Glycosylated lysosomal membrane protein (GLMP), Homo sapiens [Q8WWB7]

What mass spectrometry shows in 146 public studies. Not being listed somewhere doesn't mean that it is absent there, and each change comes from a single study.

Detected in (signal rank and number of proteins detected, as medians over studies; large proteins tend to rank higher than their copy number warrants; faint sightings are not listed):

• cardiac microtissue	#380 of 3300 (1 study)
• microglia	#770 of 7200 (1 study)
• cultured adipocytes	#870 of 6000 (1 study)
• iPSC-derived macrophages	#1100 of 7200 (2 studies, 740 to 1400)
• monocyte-derived macrophages	#1500 of 5800 (5 studies, 980 to 4000)
• jejunal enteroids	#1700 of 6700 (1 study)
• Tig120 fibroblasts	#1300 of 3500 (1 study)
• circulating osteoprogenitor cells	#1200 of 2900 (1 study)
• kidney endothelial cells	#2200 of 8500 (1 study)
• jejunal mucosa	#1900 of 6400 (1 study)
• iPSC-derived astrocytes	#2100 of 6900 (2 studies, 1800 to 2400)
• hTERT-BJ-5ta fibroblasts	#1200 of 2300 (1 study)
• myotubes	#1300 of 2500 (1 study)
• lung endothelial cells	#2400 of 8500 (1 study)
• foreskin fibroblasts	#1400 of 3000 (1 study)
• aortic endothelial cells	#2400 of 8600 (1 study)
• 92-1 cells	#1400 of 2900 (1 study)
• SK-MEL-28 cells	#2800 of 11000 (1 study)
• melanoma cells	#2300 of 7400 (1 study)
• bone marrow mesenchymal progenitor cells	#1600 of 3500 (1 study)
• tumor-associated macrophages	#1900 of 4700 (2 studies, 970 to 2800)
• liver endothelial cells	#2500 of 8400 (1 study)
• cardiac endothelial cells	#2600 of 8400 (1 study)
• brain endothelial cells	#2600 of 8500 (1 study)
• H4 cells	#2100 of 5100 (1 study)
• skeletal muscle myotubes	#1800 of 3600 (1 study)
• blood outgrowth endothelial cells	#2800 of 8300 (1 study)
• THP-1 macrophages	#2400 of 5600 (2 studies, 2300 to 2400)
• coronary artery smooth muscle cells	#2000 of 3400 (1 study)
• endothelial colony forming cells	#3100 of 8300 (1 study)
• Huh-7 Lunet cells	#1800 of 2700 (1 study)
• HUVEC	#3000 of 7300 (2 studies, 2900 to 3100)
• fibroblasts	#3100 of 7600 (1 study)
• SU.86.86 cells	#3200 of 7900 (1 study)
• iPSC-derived endothelial cells	#3000 of 6700 (1 study)
• soleus muscle	#2800 of 5800 (1 study)
• iPSC-derived cardiomyocytes	#3900 of 11000 (1 study)
• HFF-1 cells	#2300 of 4000 (1 study)
• mesenchymal stem cells	#2600 of 4800 (2 studies, 1600 to 3600)
• brain microvascular endothelial cells	#3000 of 6500 (2 studies, 2900 to 3100)
• macrophages	#2300 of 3600 (2 studies, 2100 to 2500)
• synovial fibroblasts	#2900 of 6000 (1 study)
• induced hepatocytes	#2900 of 5900 (1 study)
• MDA-MB-231 cells	#3100 of 6300 (4 studies, 1800 to 3200)
• liver	#2900 of 5100 (2 studies, 2500 to 3300)
• dermal fibroblasts	#3100 of 5700 (5 studies, 2500 to 3400)
• HEK293 cells	#3700 of 7700 (7 studies, 2100 to 6100)
• Huh7 cells	#3900 of 8200 (5 studies, 3600 to 5200)
• Huh7 cells (Homo sapiens with Severe acute respiratory syndrome coronavirus 2)	#3800 of 7600 (1 study)
• bile duct	#3000 of 4600 (1 study)
• KYSE-270 cells	#4000 of 8300 (1 study)
• PEO1 cells	#3500 of 6300 (1 study)
• SW480 cells	#3900 of 7500 (2 studies, 3600 to 4300)
• IMR-90 cells	#4200 of 8500 (1 study)
• THP-1 cells	#3600 of 6100 (5 studies, 1800 to 4200)
• umbilical vein endothelial cells	#3700 of 6500 (1 study)
• induced pluripotent stem cells	#4000 of 7800 (7 studies, 2500 to 5200)
• valve interstitial cells	#4000 of 7600 (1 study)
• NT2-D1 cells	#3300 of 4800 (1 study)
• HEK293T cells	#3900 of 6700 (6 studies, 2500 to 5500)
• SaOS-2 cells	#4000 of 7000 (1 study)
• bronchial epithelial cells	#3600 of 5500 (1 study)
• OVCAR-3 cells	#4500 of 8700 (2 studies, 2300 to 6800)
• peripheral blood leukemia cells	#3600 of 5500 (1 study)
• bronchial epithelial cells (Homo sapiens with Severe acute respiratory syndrome-related coronavirus)	#3700 of 5400 (1 study)
• 1321N1 cells	#5200 of 11000 (1 study)
• bone marrow mesenchymal stromal cells	#3800 of 5800 (1 study)
• choroid plexus organoids	#4000 of 6300 (1 study)
• cholangiocytes	#4400 of 7500 (1 study)
• 293T cells (Homo sapiens with Severe acute respiratory syndrome coronavirus 2)	#4500 of 7600 (1 study)
• hepatic stellate cells	#4100 of 6400 (1 study)
• 293T cells	#4500 of 7600 (1 study)
• PL-21 cells	#3900 of 5700 (1 study)
• liver sinusoidal endothelial cells	#4300 of 6800 (1 study)
• MM6 cells	#4100 of 5900 (1 study)
• A549 cells	#4700 of 7500 (3 studies, 2800 to 5600)
• SK-MEL-2 cells	#4500 of 6600 (1 study)
• skin organoid epidermis	#4700 of 7100 (1 study)
• LNCaP cells	#5200 of 8800 (1 study)
• PC-3 cells	#5500 of 9000 (1 study)
• colorectal tumor	#5900 of 10000 (1 study)
• ovarian tumor	#5600 of 8900 (1 study)
• HepG2 cells	#5200 of 7700 (3 studies, 1500 to 5700)
• SW1463 cells	#5600 of 8600 (1 study)
• LP-1 cells	#5500 of 8100 (1 study)
• BLM cells	#5400 of 7700 (1 study)
• MIA PaCa-2 cells	#5700 of 8600 (1 study)
• PANC-1 cells	#5700 of 8500 (2 studies, 5500 to 5900)
• TT cells	#5600 of 8100 (1 study)
• COR-L24 cells	#5900 of 8500 (1 study)
• LS180 cells	#6700 of 11000 (1 study)
• PSN1 cells	#6200 of 8900 (1 study)
• MDA-MB-468 cells	#7300 of 11000 (1 study)

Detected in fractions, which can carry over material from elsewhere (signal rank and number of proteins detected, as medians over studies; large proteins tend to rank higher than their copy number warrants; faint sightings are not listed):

• OMM2.5 cells, extracellular vesicles	#65 of 1600 (1 study)
• SK-N-AS cells, plasma membrane	#300 of 4400 (1 study)
• engineered vascular tissue, soluble extract	#750 of 8100 (1 study)
• SH-SY5Y cells, plasma membrane	#700 of 4600 (1 study)
• NB-EBC1 cells, plasma membrane	#840 of 5000 (1 study)
• SK-N-BE(2)-C cells, plasma membrane	#980 of 4900 (1 study)
• Kelly cells, plasma membrane	#820 of 3400 (1 study)
• NBL-S cells, plasma membrane	#1000 of 4800 (1 study)
• engineered vascular tissue, ECM-enriched extract (guanidine)	#1300 of 7800 (1 study)
• neuroblastoma xenograft, plasma membrane	#1300 of 4500 (1 study)
• IMR-90 cells, soluble fraction	#1900 of 7100 (1 study)

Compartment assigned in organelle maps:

• lysosome	HEK293 cells, SGBS adipocytes, SGBS preadipocytes, A549 cells

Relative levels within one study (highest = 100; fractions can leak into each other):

• autonomic ganglia cancer cell lines 100, pancreas cancer cell lines 26, pleura cancer cell lines 26, skin cancer cell lines 25, down to soft tissue cancer cell lines 4
• hCMEC/D3 cells plasma membrane 100, hCMEC/D3 cells crude membranes 70, HBMEC/ciB cells plasma membrane 58, HBMEC/ciB cells crude membranes 45
• BT-549 cells 100, HCC1569 cells 41, HCC1937 cells 36, HCC70 cells 35, down to HCC1954 cells 22
• HCC2157 cells 100, BT-549 cells 77, HCC1937 cells 57, MDA-MB-453 cells 57, down to SUM185PE cells 55
• PEER cells 100, TALL-104 cells 95, CCRF-HSB-2 cells 93, MOLT-16 cells 92, down to 697 cells 21
• SU.86.86 cells 100, KYSE-270 cells 57, COR-L24 cells 23, TT cells 22
• foreskin fibroblasts 100
• SK-N-AS cells 100, HEK293T cells 89, CAL-33 cells 53, Jurkat cells 32
• PLC/PRF/5 cells 100, HuH-6 cells 43, Hep3B cells 43, HuH-1 cells 39, down to HepG2 cells 16
• PLC/PRF/5 cells 100, Huh-6 cells 43, Hep3B cells 43, HuH-1 cells 39, down to HepG2 cells 16
• fractions of MDA-MB-231 cells: small extracellular vesicles 100, motile vesicles 59, blebbisomes 58, large extracellular vesicles 33

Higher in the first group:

• human 1BR3-hTERT immortalized fibroblasts; 6 Gy irradiation (48 h) vs untreated, in PBRM1 knockout cells: 1.7× (n=2)
• engineered cardiac microtissues from human embryonic stem cell-derived cardiomyocytes and fibroblasts; hESC-macrophage engraftment vs no macrophages, day 3: 3.5× (n=7)
• engineered cardiac microtissues from human embryonic stem cell-derived cardiomyocytes and fibroblasts; hESC-macrophage engraftment vs no macrophages, day 14: 3.7× (n=9)
• human CHLA-10 Ewing sarcoma cells with doxycycline-inducible EWSR1-FLI1 shRNA; doxycycline-induced EWSR1-FLI1 knockdown vs untreated: 1.6× (n=3)
• primary human coronary artery endothelial cells cultured for 7 days; 1% O2 vs 20% O2 for 7 days: 4.6× (n=5)
• normal human dermal fibroblasts cultured in vitro; conversion into adipocyte-like cells vs non-converted fibroblasts: 23× (n=6)
• extracellular vesicles from human HEK-293T cells; TSPAN3 overexpression vs CD63 overexpression: 1.6× (n=3)
• human HepG2 cells; PRMT6 knockout vs none, both in JMJD5 knockout cells: 1.5× (n=3)
• human HFFF-TERT fibroblasts, cell-surface glycoprotein enrichment; vaccinia virus infection (18 h) vs mock: 2.2× (n=2)
• human HMC3 microglial cells; Torin2 (24 h) vs DMSO: 1.9× (n=3)
• human Huh7 hepatoma cells; 10 mM FAC vs untreated: 1.7× (n=4)
• proliferative early-passage human IMR90 lung fibroblasts; DMAG-17 (3 days) vs untreated: 1.5× (n=3)
• human induced pluripotent stem cells differentiated into keratinocytes in culture; day 17 of differentiation vs day 0: 1.9× (n=5)
• human Ff-I01 iPSCs differentiated into hepatocyte-like cells in 2D culture; day 7 of differentiation vs day 0 iPSCs: 2× (n=3)
• human Ff-I01 iPSCs differentiated into hepatocyte-like cells in 2D culture; day 9 of differentiation vs day 0 iPSCs: 1.9× (n=3)
• human Ff-I01 iPSCs differentiated into hepatocyte-like cells in 2D culture; day 11 of differentiation vs day 0 iPSCs: 2.3× (n=3)
• human Ff-I01 iPSCs differentiated into hepatocyte-like cells in 2D culture; day 13 of differentiation vs day 0 iPSCs: 3.3× (n=3); this study has 2 more such comparisons
• human K562 leukemia cells; CDS2 knockout vs control sgRNA: 1.6× (n=4)
• lysosomes isolated by Lyso-IP from human K562 CRISPRi cells (total lysosomal extract); MYLIP knockdown vs non-targeting control: 1.7× (n=3)
• liver tissue from patients with hepatocellular carcinoma; hepatocellular carcinoma tumor vs adjacent non-tumor tissue: 2.7× (n=124)
• fresh-frozen tumour tissue from patients with liver or bile duct cancers; hepatocellular carcinoma vs intrahepatic cholangiocarcinoma on normal liver: 3.4× (n=6)
• human LNCaP cells grown in charcoal-stripped serum medium; 10 nM R1881 vs ethanol vehicle: 4.5× (n=3)
• human MDA-MB-231 breast cancer cells; palbociclib (7 days) vs DMSO, in serum-containing medium: 1.8× (n=2)
• human MDA-MB-231 breast cancer cells; palbociclib (7 days) vs DMSO, serum-free medium for the last 24 h: 1.9× (n=3)
• human MEL202 uveal melanoma cells with SF3B1 R625G mutation; talazoparib (50 nM, 48 h) vs DMSO: 1.5× (n=3)
• in vitro differentiated human SGBS adipocytes; 10 µM TBBPA vs DMSO (8 days): 2× (n=4)
• in vitro differentiated human SGBS adipocytes; 10 µM TCBPA vs DMSO (8 days): 1.6× (n=4)
• human SH-SY5Y neuroblastoma cells; differentiation for 10 days vs undifferentiated, wild type: 1.7× (n=3)
• human SK-MEL-2 melanoma cells; CDS2 knockout vs control sgRNA: 1.9× (n=4)
• human SU-DHL-6 diffuse large B cell lymphoma cells; DOT1L inhibitor plus EZH2 inhibitor vs DMSO: 1.8× (n=4)
• PMA-differentiated human THP-1 macrophages vs human THP-1 cells; PMA-differentiated M0 macrophages vs undifferentiated THP-1 monocytes: 2.5× (n=3)

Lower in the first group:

• human HEK293T cells; chronic heat stress 39 °C for 1 day vs 37 °C, wild type: 1.6× (n=3)
• extracellular vesicles from human HEK-293T cells; TSPAN2 overexpression vs CD63 overexpression: quantified only in CD63 (n=3)
• human HEK293T cells; NDUFAF1 knockout vs wild type: 1.5× (n=3)
• human HEK293T cells; NDUFB10 knockout vs wild type: 2× (n=3)
• human iPSC-derived cells carrying doxycycline-inducible NGN2, cultured feeder-free; day 7 of neuronal induction vs undifferentiated iPSCs: 3.8× (n=3)
• human iPSC-derived cells carrying doxycycline-inducible NGN2, cultured feeder-free; day 14 of neuronal induction vs undifferentiated iPSCs: 3.2× (n=3)
• human induced pluripotent stem cells 201B7 vs human dermal fibroblasts HDF1388 in culture; iPSC 201B7 vs parental dermal fibroblasts: 9.5× (n=3)
• human iPSC-derived cardiomyocytes; day 60 vs day 5 of maturation, wild type: 4.3× (n=3)
• lysosomes isolated by Lyso-IP from human K562 CRISPRi cells (total lysosomal extract); ATP6V1E1 knockdown vs non-targeting control: 1.6× (n=3)
• in vitro polarized macrophages derived from blood monocytes of healthy donors; M1 polarization (LPS + IFN-gamma) vs M2 polarization (IL-4 + IL-13): 3.6× (n=3)
• human PSN1 pancreatic cancer cells; JNJ-64619178 plus indisulam (96 h) vs DMSO: 2.2× (n=8)
• human SK-N-BE2 neuroblastoma cells expressing Cas9; MPP8 knockout vs non-targeting control: quantified only in NTC control (n=3)
• human T-5H-FC#1 myxoid liposarcoma model cells transduced with lentiviral shRNA, grown as adherent monolayer cultures; GPX1 shRNA knockdown vs non-targeting control shRNA: 1.9× (n=3)

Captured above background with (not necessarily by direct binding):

• lysosome immunoprecipitations from human 293T cells expressing tagged TMEM192; TMEM192-3xHA vs TMEM192-2xFLAG IP, in parental cells: quantified only in PAR HA LysoIP (n=4)
• lysosome immunoprecipitations from human 293T cells expressing tagged TMEM192; TMEM192-3xHA vs TMEM192-2xFLAG IP, in TECPR2 mutant cells: quantified only in MUT HA LysoIP (n=4)
• primary high-grade serous ovarian cancer cells derived from patient ascites and cultured ex vivo; 3D spheres enriched for cancer stem cells vs adherent 2D culture: 2.9× (n=10)

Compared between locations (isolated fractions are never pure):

• Homo sapiens A549 cells; late vs early endosomes, infected without amphotericin B: 4.4× higher (n=3)
• Homo sapiens; embryonic stem cells vs foreskin fibroblasts: quantified only in Fibroblasts (n=3)
• Homo sapiens plasma membrane; HBMEC/ciB vs hCMEC/D3 plasma membrane: 1.7× lower (n=3)
• Homo sapiens; HUVECs vs iPSCs: 1.9× higher (n=3)
• extracellular vesicles from human MDA-MB-231 breast cancer cells; MoVes vs small EVs: 1.6× lower (n=3)

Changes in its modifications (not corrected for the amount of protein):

• Y402 phosphorylation (Q8WWB7): human K562 chronic myeloid leukemia cells and their imatinib-resistant derivative ImR; imatinib vs untreated in K562: 2.1× higher (n=4)